NQO2 (N-ribosyldihydronicotinamide:quinone dehydrogenase 2) in Felis catus [A0ABI7XUE5]

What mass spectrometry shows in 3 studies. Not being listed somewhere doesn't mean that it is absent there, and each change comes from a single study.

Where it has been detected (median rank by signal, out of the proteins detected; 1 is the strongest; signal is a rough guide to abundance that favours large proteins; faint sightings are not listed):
* renal cortex: rank 610 of 2600 (1 study)
* renal medulla: rank 700 of 2400 (1 study)
* connective tissue: rank 1000 of 1800 (1 study)
* oocytes: rank 1900 of 3200 (1 study)